== UDP-glucuronosyltransferase 1A1 (Ugt1a1) in Mus musculus [Q63886] ==

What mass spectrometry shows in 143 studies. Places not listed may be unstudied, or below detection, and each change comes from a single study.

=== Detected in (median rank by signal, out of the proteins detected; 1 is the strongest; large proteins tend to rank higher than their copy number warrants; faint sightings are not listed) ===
- hepatocytes — no. 150 of 3900 (5 studies, 81 to 680)
- liver — no. 220 of 4500 (93 studies, middle half 140 to 390)
- primary hepatocytes — no. 600 of 4900 (2 studies, 190 to 1000)
- intestinal epithelial cells — no. 790 of 7300 (1 study)
- small intestine epithelium — no. 610 of 4200 (2 studies, 540 to 680)
- proximal colon — no. 770 of 5900 (1 study)
- intestinal villus — no. 350 of 1000 (1 study)
- small intestine — no. 960 of 6000 (2 studies, 620 to 1300)
- liver-recruited macrophages — no. 910 of 4600 (1 study)
- jejunum — no. 1100 of 5400 (3 studies, 940 to 1700)
- intestine — no. 1400 of 7600 (3 studies, 950 to 2000)
- intestinal organoids — no. 1200 of 4600 (3 studies, 610 to 2600)
- ileum — no. 1400 of 6100 (1 study)
- reprogrammed hepatocytes — no. 1300 of 3800 (1 study)
- cecum — no. 1400 of 4200 (1 study)
- large intestine — no. 1900 of 7300 (1 study)
- astrocytes — no. 2400 of 6100 (1 study)
- liver endothelial cells — no. 2000 of 4100 (1 study)
- colon epithelial cells — no. 2500 of 5800 (2 studies, 960 to 4000)
- kidney tubules — no. 2700 of 6600 (1 study)
- liver sinusoidal endothelial cells — no. 3100 of 6500 (1 study)
- skeletal muscle — no. 2700 of 4600 (1 study)
- colon epithelium (Mus musculus with Citrobacter rodentium) — no. 3300 of 6300 (1 study)
- NIH-3T3 cells — no. 3400 of 5700 (1 study)
- subcutaneous adipose tissue — no. 3700 of 6200 (2 studies, 1700 to 5700)
- colon — no. 5100 of 8800 (3 studies, 1400 to 5700)
- hypothalamus — no. 4400 of 6300 (1 study)

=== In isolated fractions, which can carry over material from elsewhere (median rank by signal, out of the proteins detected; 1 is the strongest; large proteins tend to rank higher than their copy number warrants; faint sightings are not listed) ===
- primary hepatocytes, insoluble fraction — no. 29 of 2200 (1 study)
- liver, nuclear extract — no. 120 of 6500 (1 study)
- liver, membranes — no. 87 of 3500 (1 study)
- liver, nucleus — no. 100 of 2800 (1 study)
- liver, cytoplasm — no. 170 of 6600 (1 study)
- intestinal organoids, mitochondria — no. 160 of 2700 (1 study)
- liver, post-nuclear supernatant — no. 210 of 3800 (1 study)
- liver, mitochondria — no. 200 of 1800 (8 studies, middle half 170 to 250)
- liver, extracellular matrix — no. 250 of 2800 (1 study)
- liver, pericentric heterochromatin — no. 240 of 2100 (1 study)
- intestine, integral membranes — no. 260 of 1900 (1 study)

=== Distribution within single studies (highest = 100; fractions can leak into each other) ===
- liver 100, lung 39, heart 34, skeletal muscle 33, down to telencephalon 19
- liver 100, brain 5, kidney 3
- liver 100, brain 8, kidney 6
- liver 100, small intestine 68, large intestine 25, stomach 7

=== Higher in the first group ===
- germ-free vs conventional microbiota, in cecum of adult female C57BL/6J mice: 2.5x (n=7)
- wild-type Citrobacter rodentium infection vs uninfected, in intestinal epithelial cells isolated from the colon of mice: 1.7x (n=2)
- differentiated enterocyte-like state (Wnt inhibition with IWP-2) vs crypt-like state (Wnt stimulation with CHIR99021), in mini-gut organoids grown from mouse Lgr5+ intestinal stem cells in Matrigel: 17x (n=3)
- differentiated (Wnt inhibition, IWP-2) vs crypt-like (Wnt stimulation, CHIR99021), in mini-gut organoids grown in Matrigel from mouse Lgr5+ intestinal stem cells: 17x (n=3)
- 4 weeks vs 1 week of age, in kidney of C57BL/6J mice: 2.6x (n=10)
- NPLC0393 vs no NPLC0393, both with CCl4, in liver of male C57BL/6 mice: 2.4x (n=3)
- high-fat diet alternating with ketogenic diet vs high-fat diet alone, in liver of adult male C57BL/6J mice: 1.5x (n=2)
- cold (5 °C) vs thermoneutral (30 °C), 3 weeks, in subcutaneous white adipose tissue of male C57BL/6J mice: 3.1x (n=5)

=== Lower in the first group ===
- wild-type C. rodentium-attached cells (6 dpi) vs uninfected, in EpCAM+ colonic epithelial cells sorted from distal colon of C57BL/6 mice: 1.5x (n=3)
- CRM12 C. rodentium-attached cells (6 dpi) vs uninfected, in EpCAM+ colonic epithelial cells sorted from distal colon of C57BL/6 mice: 1.3x (n=3)
- Hpb infection (day 14) vs naive, in control mice, in duodenum of adult MCPT5WT x ST2f/f littermate control mice: 4.4x (n=4)
- Hpb infection (day 14) vs naive, in mast cell ST2 cKO mice, in duodenum of adult MCPT5Cre x ST2f/f mast cell ST2 conditional knockout mice: 2.9x (n=4)
- CCl4 vs olive oil control, in liver of male C57BL/6 mice: 2.1x (n=3)
- MYC-driven hepatocellular carcinoma (MYC on) vs normal liver (MYC off), in liver of LAP-tTA/tetO-MYC mice: 9.7x (n=9)
- hepatocyte Tsc1 knockout vs wild type, in livers of adult female mice after 24 h fasting: 1.3x (n=4)
- hepatocyte Tsc1 knockout with RagA GTP vs wild type, in livers of adult female mice after 24 h fasting: 2x (n=4)
- liver-specific Lonp1 knockout vs wild type, in liver of mice: 1.9x (n=3)
- long-acting glucagon analogue vs vehicle, chow diet, in liver of mice: 2.4x (n=4)
- long-acting glucagon analogue vs vehicle, wild type on high-fat diet, in liver of mice: 3.1x (n=4)
- imiquimod with vehicle gel vs vehicle gel only, in back skin of adult mice: 2.9x (n=6)

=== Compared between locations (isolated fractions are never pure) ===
- cTECs vs mTECs, in Mus musculus: 2.3x lower (n=3)
- distal vs proximal colon epithelium, in Mus musculus: quantified only in proximal colon (n=4)
- crypt region (Paneth cell-enriched) vs villi, in laser-capture microdissected regions of mouse small intestine: 5.7x lower (n=3)
- kidney vs liver, ZT4, in Mus musculus nuclear extract: 200x lower (n=3)
- kidney vs liver, ZT10, in Mus musculus nuclear extract: 54x lower (n=3)
- Lgr5-high cells vs Lgr5-low cells, in Mus musculus: 1.8x lower (n=12)
- lobule layer 8 vs lobule layer 1, in hepatocytes sorted by CD73 and E-cadherin from mouse liver: 2.4x lower (n=5)
- liver vs kidney, in Mus musculus: 3.3x higher (n=4)
- liver vs brain, in Mus musculus: 22x higher (n=2)
- liver vs brain, in Mus musculus: 12x higher (n=2)
- lung vs liver, in Mus musculus membranes: 27x lower (n=3)
- lung vs liver, ZT7, in Mus musculus nuclear extract: 1.9x lower (n=3)